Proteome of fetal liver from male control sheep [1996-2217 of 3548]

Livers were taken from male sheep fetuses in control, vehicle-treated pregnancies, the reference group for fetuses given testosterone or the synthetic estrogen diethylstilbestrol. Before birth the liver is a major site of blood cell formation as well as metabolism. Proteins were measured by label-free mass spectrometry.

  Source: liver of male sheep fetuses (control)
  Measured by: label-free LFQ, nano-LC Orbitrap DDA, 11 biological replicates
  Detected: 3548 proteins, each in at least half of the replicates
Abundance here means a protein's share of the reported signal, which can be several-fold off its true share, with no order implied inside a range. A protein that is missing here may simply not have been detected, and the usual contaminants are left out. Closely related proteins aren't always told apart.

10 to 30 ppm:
Alpha-1B-glycoprotein (A1BG) from Bos taurus; Alpha-2-macroglobulin (A2M) from Bos taurus; Mth938 domain-containing protein (AAMDC) from Bos taurus; Alpha-aminoadipic semialdehyde synthase, mitochondrial (AASS) from Bos taurus; ATP binding cassette subfamily B member 10 (ABCB10) from Bos taurus; Acyl-CoA binding domain containing 3 (ACBD3) from Ovis aries; Apoptotic chromatin condensation inducer 1 (ACIN1) from Ovis aries; Uncharacterized protein (ACOT6) from Bos taurus; Acyl-coenzyme A oxidase (ACOX2) from Bos taurus; Malonate--CoA ligase ACSF3, mitochondrial (ACSF3) from Bos taurus; Albumin (ALB) from Bos taurus; Aminopeptidase B (AP-B) from Bos taurus; AP-2 complex subunit alpha (AP2A1) from Bos taurus; AP-2 complex subunit alpha (AP2A2) from Ovis aries; AP-2 complex subunit sigma (AP2S1) from Bos taurus; Apolipoprotein C-III (APOC3) from Bos taurus; Rho GTPase-activating protein 35 (ARHGAP35) from Sus scrofa; ADP-ribosylation factor-like protein 3 (ARL3) from Bos taurus; Actin-related protein 2/3 complex subunit 5-like protein (ARPC5L) from Bos taurus; N-acylsphingosine amidohydrolase 1 (ASAH1) from Ovis aries; Asparagine synthetase (glutamine-hydrolyzing) (ASNS) from Equus caballus; Ubiquitin-like-conjugating enzyme ATG3 (ATG3) from Bos taurus; Atlastin GTPase 2 (ATL2) from Ovis aries.
V-type proton ATPase subunit G (ATP6V1G1) from Ovis aries; Ataxin 2 (ATXN2) from Bos taurus; NADH dehydrogenase 1 alpha subcomplex (B7TYH6) from Ovis aries; 7.5 kDa bactinecin (Bac7.5) from Ovis aries; Apoptosis regulator BAX (BAX) from Bos taurus; Uncharacterized protein (BCKDHA) from Sus scrofa; Chromosome 2 open reading frame 72 (C2orf72) from Bos taurus; Calmodulin regulated spectrin associated protein family member 3 (CAMSAP3) from Bos taurus; Coactivator associated arginine methyltransferase 1 (CARM1) from Sus scrofa; Caspase 3 (CASP3) from Capra hircus; Caspase 7 (CASP7) from Capra hircus; Uncharacterized protein (CCT6A) from Sus scrofa; CDC42 binding protein kinase beta (CDC42BPB) from Equus caballus; Cingulin like 1 (CGNL1) from Ovis aries; Choline dehydrogenase (CHDH) from Ovis aries; Calponin-2 (CNN2) from Bos taurus; Collagen type VI alpha 1 chain (COL6A1) from Bos taurus; Collagen type VI alpha 3 chain (COL6A3) from Bos taurus; Coatomer subunit gamma (COPG1) from Ovis aries; COP9 signalosome subunit 8 (COPS8) from Bos taurus; Coronin-7 (CORO7) from Bos taurus; Cytochrome c oxidase subunit 5B, mitochondrial (COX5B) from Bos taurus; Cleavage and polyadenylation specificity factor subunit 6 (CPSF6) from Bos taurus.
Corticotropin-releasing factor-binding protein (CRHBP) from Sus scrofa; Cysteine sulfinic acid decarboxylase (CSAD) from Bos taurus; Casein kinase I isoform alpha (CSNK1A1) from Ovis aries; Casein kinase II subunit alpha' (CSNK2A2) from Bos taurus; C-terminal-binding protein 2 (CTBP2) from Bos taurus; Cullin 3 (CUL3) from Equus caballus; Cytochrome b-245 beta chain (CYBB) from Ovis aries; Cytochrome P450 (CYP1A1) from Sus scrofa; Cytochrome P450 family 27 subfamily A member 1 (CYP27A1) from Ovis aries; DCN1-like protein (DCUN1D1) from Bos taurus; ATP-dependent RNA helicase DDX19A (DDX19A) from Bos taurus; Desmin (DES) from Bos taurus; Death inducer-obliterator 1 (DIDO1) from Ovis aries; Dematin (DMTN) from Bos taurus; DnaJ homolog subfamily B member 1 (DNAJB1) from Bos taurus; DnaJ-like protein subfamily B member 11-like protein (DNAJB11) from Equus caballus; DnaJ heat shock protein family (Hsp40) member B2 (DNAJB2) from Sus scrofa; DnaJ heat shock protein family (Hsp40) member C13 (DNAJC13) from Ovis aries; Dpy-19 like 1 (DPY19L1) from Bos taurus; Destrin (DSTN) from Bos taurus; Uncharacterized protein (DYNC1H1) from Bos taurus; Enoyl-CoA hydratase and 3-hydroxyacyl CoA dehydrogenase (EHHADH) from Sus scrofa; Interferon-induced double-stranded RNA-activated protein kinase (eIF2aK2) from Ovis aries.
Translation initiation factor eIF2B subunit beta (EIF2B2) from Bos taurus; Elongator complex protein 1 (ELP1) from Equus caballus; Protein FAM136A (FAM136A) from Bos taurus; Mitochondrial fission 1 protein (FIS1) from Bos taurus; Filamin C (FLNC) from Bos taurus; Alpha-(1,3)-fucosyltransferase 4 (FUT4) from Bos taurus; Galactosamine (N-acetyl)-6-sulfatase (GALNS) from Ovis aries; Polypeptide N-acetylgalactosaminyltransferase (GALNT14) from Bos taurus; Glutamate-cysteine ligase catalytic subunit (GCLC) from Bos taurus; GCN1, eIF2 alpha kinase activator homolog (GCN1) from Bos taurus; Cytokine-like nuclear factor N-PAC (GLYR1) from Bos taurus; Golgin B1 (GOLGB1) from Ovis aries; Golgi integral membrane protein 4 (GOLIM4) from Ovis aries; Glypican 3 (GPC3) from Equus caballus; Hemoglobin subunit epsilon-1 (HBE1) from Capra hircus; Beta-hexosaminidase (HEXB) from Bos taurus; Heterogeneous nuclear ribonucleoprotein H2 (HNRNPH2) from Bos taurus; Histidine rich glycoprotein (HRG) from Ovis aries; Heparan sulfate proteoglycan 2 (HSPG2) from Ovis aries; Uncharacterized protein (I3LF41) from Sus scrofa; Uncharacterized protein (IPO5) from Sus scrofa; Integrin beta (ITGB3) from Bos taurus; Inter-alpha-trypsin inhibitor heavy chain 3 (ITIH3) from Ovis aries.
Potassium channel tetramerization domain containing 12 (KCTD12) from Bos taurus; Kinesin family member 13B (KIF13B) from Ovis aries; Kinesin-like protein (KIF5B) from Ovis aries; Importin subunit alpha (KPNA6) from Equus caballus; KRAS proto-oncogene, GTPase (KRAS) from Sus scrofa; Ragulator complex protein LAMTOR5 (LAMTOR5) from Bos taurus; Lipocalin 2 (LCN2) from Ovis aries; Leucine zipper and EF-hand containing transmembrane protein 1 (LETM1) from Ovis aries; LIM domain and actin binding 1 (LIMA1) from Ovis aries; Uncharacterized protein (LOC101102047) from Ovis aries; Uncharacterized protein (LOC101104943) from Ovis aries; Glutathione S-transferase (LOC101107831) from Capra hircus; Beta-hexosaminidase (LOC101112162) from Ovis aries; Uncharacterized protein (LOC101114239) from Ovis aries; U6 snRNA-associated Sm-like protein LSm5 (LSM5) from Bos taurus; U6 snRNA-associated Sm-like protein LSm8 (LSM8) from Bos taurus; Ly1 antibody reactive (LYAR) from Ovis aries; Tyrosine-protein kinase (LYN) from Bos taurus; Mitogen-activated protein kinase kinase 3 (MAP2K3) from Bos taurus; DNA replication licensing factor MCM5 (MCM5) from Bos taurus; Microsomal glutathione S-transferase 2 (MGST2) from Bos taurus; Glutathione S-transferase 3, mitochondrial (MGST3) from Bos taurus; MOB kinase activator 1B (MOB1B) from Equus caballus.
MTHFD1 protein (MTHFD1) from Bos taurus; Methionine synthase (MTR) from Ovis aries; Interferon-induced GTP-binding protein Mx1 (MX1) from Ovis aries; Myeloid derived growth factor (MYDGF) from Ovis aries; Myosin IC (MYO1C) from Ovis aries; N(alpha)-acetyltransferase 11, NatA catalytic subunit (NAA11) from Bos taurus; N(alpha)-acetyltransferase 25, NatB auxiliary subunit (NAA25) from Bos taurus; Condensin complex subunit 1 (NCAPD2) from Ovis aries; Nicalin (NCLN) from Bos taurus; Uncharacterized protein (NDUFB11) from Ovis aries; H/ACA ribonucleoprotein complex subunit 2 (NHP2) from Bos taurus; Nidogen 1 (NID1) from Ovis aries; Nicotinamide riboside kinase 1 (NMRK1) from Ovis aries; N-ribosyldihydronicotinamide:quinone reductase 2 (NQO2) from Bos taurus; ADP-ribose pyrophosphatase (NUDT9) from Ovis aries; NUMB, endocytic adaptor protein (NUMB) from Ovis aries; Nucleoporin 210 (NUP210) from Ovis aries; Nucleolar and spindle associated protein 1 (NUSAP1) from Ovis aries; Osteoclast-stimulating factor 1 (OSTF1) from Bos taurus; Proliferation-associated 2G4, 38kDa (PA2G4) from Bos taurus; Polyadenylate-binding protein 2 (PABPN1) from Bos taurus; Uncharacterized protein (PAPSS2) from Ovis aries; Pyruvate carboxylase (PC) from Capra hircus.
Programmed cell death 4 (PDCD4) from Sus scrofa; Pyruvate dehydrogenase E1 component subunit alpha, somatic form, mitochondrial (PDHA1) from Bos taurus; Pyridoxal phosphatase (PDXP) from Ovis aries; Prefoldin subunit 4 (PFDN4) from Bos taurus; Pyroglutamyl-peptidase I (PGPEP1) from Bos taurus; D-3-phosphoglycerate dehydrogenase (PHGDH) from Bos taurus; 5'-3' exonuclease PLD3 (PLD3) from Bos taurus; Plectin (PLEC) from Ovis aries; Peptidase, mitochondrial processing alpha subunit (PMPCA) from Equus caballus; Peptidase, mitochondrial processing beta subunit (PMPCB) from Ovis aries; Polyribonucleotide nucleotidyltransferase 1 (PNPT1) from Bos taurus; Pol polyprotein (pol) from Equine infectious anemia virus; Periostin (POSTN) from Ovis aries; Phosphopantothenoylcysteine synthetase (PPCS) from Ovis aries; Proline and arginine rich end leucine rich repeat protein (PRELP) from Ovis aries; Protein kinase cAMP-dependent type II regulatory subunit beta (PRKAR2B) from Sus scrofa; Phosphoribosyl pyrophosphate synthetase associated protein 2 (PRPSAP2) from Ovis aries; Proteasome activator complex subunit 3 (PSME3) from Sus scrofa; Tyrosine-protein phosphatase non-receptor type (PTPN11) from Equus caballus; KH domain-containing RNA-binding protein QKI (QKI) from Bos taurus; Ras-related protein Rab-1B (RAB1B) from Bos taurus; RAD23 homolog A, nucleotide excision repair protein (RAD23A) from Sus scrofa; mRNA export factor (RAE1) from Bos taurus.
Ribonuclease 4 (RNASE4) from Bos taurus; Large ribosomal subunit protein eL43 (RPL37A) from Bos taurus; Regulatory associated protein of MTOR complex 1 (RPTOR) from Ovis aries; RRAS2 protein (RRAS2) from Bos taurus; Ribosomal L1 domain containing 1 (RSL1D1) from Ovis aries; RNA 3'-terminal phosphate cyclase (RTCA) from Bos taurus; Retrotransposon Gag like 5 (RTL5) from Bos taurus; Reticulon (RTN4) from Ovis aries; Sorting and assembly machinery component 50 homolog (SAMM50) from Bos taurus; Succinate dehydrogenase cytochrome b560 subunit, mitochondrial (SDHC) from Bos taurus; Protein transport protein sec16 (SEC16A) from Ovis aries; SEC24 homolog B, COPII coat complex component (SEC24B) from Ovis aries; Protein transport protein Sec61 subunit alpha isoform 1 (SEC61A1/SEC61A2) from Bos taurus; Uncharacterized protein (SEPHS2) from Ovis aries; Splicing factor 3A subunit 2 (SF3A2) from Bos taurus; Splicing factor 3b subunit 2 (SF3B2) from Bos taurus; Shootin 1 (SHTN1) from Equus caballus; Solute carrier family 34 member 3 (SLC34A3) from Bos taurus; Structural maintenance of chromosomes protein (SMC2) from Ovis aries; Sorting nexin-3 (SNX3) from Bos taurus; Signal peptidase complex subunit 2-like protein (SPCS2) from Equus caballus; Uncharacterized protein (SQRDL) from Ovis aries; Sorcin (SRI) from Equus caballus.
Signal recognition particle 14 kDa protein (SRP14) from Bos taurus; Serine/arginine-rich splicing factor 1 (SRSF1) from Bos taurus; Serine/arginine-rich splicing factor 2 (SRSF2) from Bos taurus; Single-stranded DNA-binding protein, mitochondrial (SSBP1) from Bos taurus; Stomatin-like protein 2, mitochondrial (STOML2) from Bos taurus; Transcription elongation factor SPT5 (SUPT5H) from Sus scrofa; Transgelin (TAGLN) from Equus caballus; Transgelin (TAGLN3) from Ovis aries; Tubulin folding cofactor E like (TBCEL) from Equus caballus; Transferrin receptor protein 1 (TFRC) from Sus scrofa; TIA1 cytotoxic granule associated RNA binding protein like 1 (TIAL1) from Equus caballus; Mitochondrial import inner membrane translocase subunit TIM44 (TIMM44) from Sus scrofa; Mitochondrial import inner membrane translocase subunit TIM50 (TIMM50) from Bos taurus; Transmembrane protein 205 (TMEM205) from Ovis aries; Transmembrane protein 43 (TMEM43) from Ovis aries; Tumor protein D52 like 2 (TPD52L2) from Bos taurus; Transformer-2 protein homolog beta (TRA2B) from Bos taurus; Tripartite motif containing 25 (TRIM25) from Ovis aries; tRNA nucleotidyl transferase 1 (TRNT1) from Ovis aries; Tubulin beta chain (TUBB1) from Bos taurus; Ubiquitin like modifier activating enzyme 2 (UBA2) from Ovis aries; NEDD8-conjugating enzyme Ubc12 (UBE2M) from Bos taurus; UBE4B protein (UBE4B) from Bos taurus.
UBX domain protein 4 (UBXN4) from Ovis aries; Ubiquitin-fold modifier-conjugating enzyme 1 (UFC1) from Bos taurus; Uridine phosphorylase (UPP2) from Bos taurus; Ubiquitin carboxyl-terminal hydrolase 4 (USP4) from Bos taurus; Vacuolar protein sorting-associated protein 28 homolog (VPS28) from Bos taurus; Vitronectin (VTN) from Ovis aries; von Willebrand factor (VWF) from Ovis aries; Amine oxidase (W5NUP4) from Ovis aries; Uncharacterized protein (W5P8F9) from Ovis aries; Uncharacterized protein (W5PBY5) from Ovis aries; Uncharacterized protein (W5PFX4) from Ovis aries; WD repeat domain 43 (WDR43) from Ovis aries; Zinc finger CCCH domain-containing protein 15 (ZC3H15) from Bos taurus; Zinc finger protein 207 (ZNF207) from Bos taurus; Zw10 kinetochore protein (ZW10) from Ovis aries.